**LOC100802369 – Complex 1 LYR protein domain-containing protein, Glycine max**

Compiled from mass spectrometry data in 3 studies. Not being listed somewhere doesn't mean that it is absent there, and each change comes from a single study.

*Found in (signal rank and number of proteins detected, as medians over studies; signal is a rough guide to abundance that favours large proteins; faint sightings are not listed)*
seed  #2300 of 3500 (1 study)
root  #3400 of 5500 (1 study)
leaf  #4800 of 7200 (1 study)